== Candida albicans Glycogenin glucosyltransferase (CAALFM_C101360CA) ==

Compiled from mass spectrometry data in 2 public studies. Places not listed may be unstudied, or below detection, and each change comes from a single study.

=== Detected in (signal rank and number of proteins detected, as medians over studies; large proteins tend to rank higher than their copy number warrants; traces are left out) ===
  cultured cells [rank 2200 of 4300 (1 study)]

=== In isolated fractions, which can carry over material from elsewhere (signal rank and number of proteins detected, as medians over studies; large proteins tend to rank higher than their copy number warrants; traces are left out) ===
  biofilm, extracellular vesicles [rank 64 of 400 (1 study)]

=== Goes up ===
  gid5 deletion vs wild type [Candida albicans cells]: 1.7× (n=3)